**Protein composition of EDTA blood plasma from healthy adult humans [1-188 of 376]**

EDTA plasma was drawn from healthy adult donors who served as reference controls in a study following kidney transplant recipients over time. One microlitre of plasma was denatured, reduced and alkylated, digested with trypsin and LysC, and analysed without depletion by data-independent acquisition mass spectrometry. Because no abundant proteins were removed, the measurement is dominated by the classical high-concentration plasma proteins.

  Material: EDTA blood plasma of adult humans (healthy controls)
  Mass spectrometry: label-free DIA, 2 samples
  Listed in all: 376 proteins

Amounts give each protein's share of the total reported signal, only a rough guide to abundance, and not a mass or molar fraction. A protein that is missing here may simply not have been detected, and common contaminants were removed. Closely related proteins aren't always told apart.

ALB (Albumin): 250000 ppm; IGHG1 (Immunoglobulin heavy constant gamma 1): 110000 ppm; IGHG2 (Immunoglobulin heavy constant gamma 2): 71000 ppm; HP (Haptoglobin): 54000 ppm; IGKC (Immunoglobulin kappa constant): 41000 ppm; SERPINA1 (Alpha-1-antitrypsin): 37000 ppm; FGA (Fibrinogen alpha chain): 32000 ppm; APOA1 (Apolipoprotein A-I): 31000 ppm.
IGHA1/IGHA2 (Immunoglobulin heavy constant alpha 1): 26000 ppm; TF (Serotransferrin): 23000 ppm; FGB (Fibrinogen beta chain): 20000 ppm; HPX (Hemopexin): 18000 ppm; IGHM (Immunoglobulin heavy constant mu): 16000 ppm; A2M (Alpha-2-macroglobulin): 14000 ppm; IGHG4 (Immunoglobulin heavy constant gamma 4): 13000 ppm; FGG (Fibrinogen gamma chain): 11000 ppm.
C3 (Complement C3): 11000 ppm; IGHG3 (Immunoglobulin heavy constant gamma 3): 8900 ppm; IGLL5 (Immunoglobulin lambda-like polypeptide 5): 8500 ppm; IGKV3-11 (Immunoglobulin kappa variable 3-11): 8300 ppm; TTR (Transthyretin): 8100 ppm; APOA2 (Apolipoprotein A-II): 7700 ppm; APOA4 (Apolipoprotein A-IV): 6000 ppm; VTN (Vitronectin): 5500 ppm.
A1BG (Alpha-1B-glycoprotein): 5500 ppm; IGHV2-70 (Immunoglobulin heavy variable 2-70): 5400 ppm; AHSG (Alpha-2-HS-glycoprotein): 5100 ppm; APOC3 (Apolipoprotein C-III): 5000 ppm; SERPINA3 (Alpha-1-antichymotrypsin): 4600 ppm; KNG1 (Kininogen-1): 4500 ppm; APOH (Beta-2-glycoprotein 1): 4400 ppm; CLU (Clusterin): 3700 ppm.
SERPINC1 (Antithrombin-III): 3700 ppm; IGKV1-17 (Immunoglobulin kappa variable 1-17): 3300 ppm; IGHV3-7 (Immunoglobulin heavy variable 3-7): 3300 ppm; APOC2 (Apolipoprotein C-II): 3200 ppm; HBA1 (Hemoglobin subunit alpha): 3000 ppm; GC (Vitamin D-binding protein): 2900 ppm; C4A/C4B (Complement C4-A): 2900 ppm; IGKV4-1 (Immunoglobulin kappa variable 4-1): 2900 ppm.
JCHAIN (Immunoglobulin J chain): 2800 ppm; ITIH4 (Inter-alpha-trypsin inhibitor heavy chain H4): 2800 ppm; HBB (Hemoglobin subunit beta): 2800 ppm; FN1 (Fibronectin): 2800 ppm; CP (Ceruloplasmin): 2600 ppm; APOB (Apolipoprotein B-100): 2600 ppm; CFB (Complement factor B): 2600 ppm; ITIH2 (Inter-alpha-trypsin inhibitor heavy chain H2): 2400 ppm.
SERPING1 (Plasma protease C1 inhibitor): 2400 ppm; APOE (Apolipoprotein E): 2300 ppm; IGLV3-21 (Immunoglobulin lambda variable 3-21): 2300 ppm; SERPIND1 (Heparin cofactor 2): 2300 ppm; IGKV1-5 (Immunoglobulin kappa variable 1-5): 2200 ppm; IGKV2D-28 (Immunoglobulin kappa variable 2D-28): 2200 ppm; IGKV2-30 (Immunoglobulin kappa variable 2-30): 2100 ppm; APOD (Apolipoprotein D): 1900 ppm.
IGHA2 (Immunoglobulin heavy constant alpha 2): 1800 ppm; ORM1 (Alpha-1-acid glycoprotein 1): 1800 ppm; PLG (Plasminogen): 1800 ppm; ITIH1 (Inter-alpha-trypsin inhibitor heavy chain H1): 1600 ppm; AMBP (Protein AMBP): 1500 ppm; CFH (Complement factor H): 1500 ppm; F2 (Prothrombin): 1400 ppm; APCS (Serum amyloid P-component): 1400 ppm.
C1QC (Complement C1q subcomponent subunit C): 1300 ppm; IGLV1-47 (Immunoglobulin lambda variable 1-47): 1200 ppm; C1S (Complement C1s subcomponent): 1200 ppm; IGLC2 (Ig lambda-2 chain C regions): 1200 ppm; IGLV7-43 (Immunoglobulin lambda variable 7-43): 1200 ppm; LRG1 (Leucine-rich alpha-2-glycoprotein): 1200 ppm; SERPINF2 (Alpha-2-antiplasmin): 1100 ppm; AZGP1 (Zinc-alpha-2-glycoprotein): 1100 ppm.
HRG (Histidine-rich glycoprotein): 1100 ppm; CD5L (CD5 antigen-like): 1100 ppm; C9 (Complement component C9): 1100 ppm; APOM (Apolipoprotein M): 1100 ppm; PON1 (Serum paraoxonase/arylesterase 1): 1000 ppm; POTEF/ACTB/ACTG1/… (POTE ankyrin domain family member F): 1000 ppm; F12 (Coagulation factor XII): 970 ppm; SAA4 (Serum amyloid A-4 protein): 960 ppm.
C5 (Complement C5): 950 ppm; IGKV3-20 (Immunoglobulin kappa variable 3-20): 870 ppm; GSN (Gelsolin): 830 ppm; IGHV3-23 (Immunoglobulin heavy variable 3-23): 820 ppm; IGLL1 (Immunoglobulin lambda-like polypeptide 1): 780 ppm; C4BPA (C4b-binding protein alpha chain): 770 ppm; ORM2 (Alpha-1-acid glycoprotein 2): 770 ppm; IGHV1-2 (Immunoglobulin heavy variable 1-2): 750 ppm.
C1QA (Complement C1q subcomponent subunit A): 670 ppm; IGLV3-19 (Immunoglobulin lambda variable 3-19): 660 ppm; IGHV1-46 (Immunoglobulin heavy variable 1-46): 640 ppm; ACTB/ACTG1 (Actin, cytoplasmic 1): 620 ppm; RBP4 (Retinol-binding protein 4): 610 ppm; AGT (Angiotensinogen): 610 ppm; AFM (Afamin): 600 ppm; IGLV3-25 (Immunoglobulin lambda variable 3-25): 520 ppm.
CPN2 (Carboxypeptidase N subunit 2): 520 ppm; IGLV2-14 (Immunoglobulin lambda variable 2-14): 470 ppm; IGKV1D-33 (Immunoglobulin kappa variable 1D-33): 450 ppm; APOL1 (Apolipoprotein L1): 450 ppm; PROS1 (Vitamin K-dependent protein S): 440 ppm; ACTBL2 (Beta-actin-like protein 2): 420 ppm; PGLYRP2 (N-acetylmuramoyl-L-alanine amidase): 410 ppm; CFI (Complement factor I): 400 ppm.
SERPINF1 (Pigment epithelium-derived factor): 400 ppm; SERPINA6 (Corticosteroid-binding globulin): 360 ppm; C8A (Complement component C8 alpha chain): 360 ppm; LUM (Lumican): 360 ppm; C8G (Complement component C8 gamma chain): 340 ppm; IGHV3-53 (Immunoglobulin heavy variable 3-53): 340 ppm; IGLV1-44 (Immunoglobulin lambda variable 1-44): 340 ppm; KLKB1 (Plasma kallikrein): 330 ppm.
HPR (Haptoglobin-related protein): 310 ppm; C6 (Complement component C6): 300 ppm; IGKV1D-12 (Immunoglobulin kappa variable 1D-12): 290 ppm; IGFALS (Insulin-like growth factor-binding protein complex acid labile subunit): 290 ppm; F10 (Coagulation factor X): 290 ppm; C1QB (Complement C1q subcomponent subunit B): 280 ppm; C2 (Complement C2): 280 ppm; LGALS3BP (Galectin-3-binding protein): 260 ppm.
PPBP (Platelet basic protein): 250 ppm; C1R (Complement C1r subcomponent): 240 ppm; SERPINA4 (Kallistatin): 230 ppm; C4B (Complement C4-B): 230 ppm; FCN3 (Ficolin-3): 230 ppm; ITIH3 (Inter-alpha-trypsin inhibitor heavy chain H3): 210 ppm; CFHR1 (Complement factor H-related protein 1): 200 ppm; PZP (Pregnancy zone protein): 190 ppm.
C8B (Complement component C8 beta chain): 190 ppm; IGKV1-16 (Immunoglobulin kappa variable 1-16): 180 ppm; HBD (Hemoglobin subunit delta): 180 ppm; GPX3 (Glutathione peroxidase 3): 180 ppm; CPN1 (Carboxypeptidase N catalytic chain): 170 ppm; PRSS1 (Serine protease 1): 170 ppm; SERPINA5 (Plasma serine protease inhibitor): 170 ppm; IGFBP3 (Insulin-like growth factor-binding protein 3): 160 ppm.
IGHV3-11 (Immunoglobulin heavy variable 3-11): 160 ppm; APMAP (Adipocyte plasma membrane-associated protein): 150 ppm; FBLN1 (Fibulin-1): 150 ppm; GPLD1 (Phosphatidylinositol-glycan-specific phospholipase D): 150 ppm; CPB2 (Carboxypeptidase B2): 140 ppm; ISLR (Immunoglobulin superfamily containing leucine-rich repeat protein): 140 ppm; F9 (Coagulation factor IX): 140 ppm; CFP (Properdin): 140 ppm.
CLEC3B (Tetranectin): 130 ppm; IGLC7 (Immunoglobulin lambda constant 7): 130 ppm; C4BPB (C4b-binding protein beta chain): 120 ppm; CST3 (Cystatin-C): 120 ppm; ATRN (Attractin): 120 ppm; LCAT (Phosphatidylcholine-sterol acyltransferase): 120 ppm; TPM4 (Tropomyosin alpha-4 chain): 120 ppm; APOC4 (Apolipoprotein C-IV): 110 ppm.
IGHV4-34 (Immunoglobulin heavy variable 4-34): 110 ppm; C7 (Complement component C7): 110 ppm; IGHV3-33 (Immunoglobulin heavy variable 3-33): 110 ppm; BTD (Biotinidase): 110 ppm; ECM1 (Extracellular matrix protein 1): 110 ppm; IGKV3-15 (Immunoglobulin kappa variable 3-15): 110 ppm; LBP (Lipopolysaccharide-binding protein): 110 ppm; PON3 (Serum paraoxonase/lactonase 3): 100 ppm.
HABP2 (Factor VII-activating protease): 100 ppm; LYZ (Lysozyme C): 95 ppm; CFHR2 (Complement factor H-related protein 2): 92 ppm; PFN1 (Profilin-1): 90 ppm; IGKV1-33 (Immunoglobulin kappa variable 1-33): 88 ppm; THBS1 (Thrombospondin-1): 88 ppm; BCHE (Cholinesterase): 85 ppm; IGLC6 (Immunoglobulin lambda constant 6): 84 ppm.
SERPINA7 (Thyroxine-binding globulin): 82 ppm; IGHV3-30 (Immunoglobulin heavy variable 3-30): 81 ppm; SAA1/SAA2 (Serum amyloid A-1 protein): 80 ppm; MASP2 (Mannan-binding lectin serine protease 2): 80 ppm; F13B (Coagulation factor XIII B chain): 79 ppm; VWF (von Willebrand factor): 78 ppm; LPA (Apolipoprotein(a)): 78 ppm; SELENOP (Selenoprotein P): 78 ppm.
CFD (Complement factor D): 76 ppm; FLNA (Filamin-A): 74 ppm; APOC1 (Apolipoprotein C-I): 73 ppm; CNDP1 (Beta-Ala-His dipeptidase): 71 ppm; F13A1 (Coagulation factor XIII A chain): 69 ppm; SERPINA10 (Protein Z-dependent protease inhibitor): 68 ppm; IGHV4-39 (Immunoglobulin heavy variable 4-39): 68 ppm; PROC (Vitamin K-dependent protein C): 68 ppm.
PRG4 (Proteoglycan 4): 67 ppm; kidney_igg1_HC: 65 ppm; FETUB (Fetuin-B): 64 ppm; F5 (Coagulation factor V): 62 ppm.

Albumin, immunoglobulins, haptoglobin, alpha-1-antitrypsin, the three fibrinogen chains and apolipoprotein A-I lead the list, as expected for undepleted plasma. Hemoglobin alpha and beta sit well below these, consistent with limited red-cell lysis. Individual immunoglobulin variable-region entries reflect each donor's own antibody repertoire and will differ between people. Values are each protein's share of the total measured intensity, not absolute concentrations.